Title: BTBD9 (BTB/POZ domain-containing protein 9) in Sus scrofa

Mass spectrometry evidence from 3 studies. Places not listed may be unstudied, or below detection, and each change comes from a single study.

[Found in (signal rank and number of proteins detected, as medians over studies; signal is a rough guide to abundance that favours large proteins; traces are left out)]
- heart left ventricle [#370 of 3500 (1 study)]
- jejunum (Sus scrofa domesticus with Porcine epidemic diarrhea virus) [#540 of 1300 (1 study)]
- jejunum [#560 of 1300 (1 study)]
- stomach pylorus [#1800 of 3000 (1 study)]
- proximal colon [#2200 of 3500 (1 study)]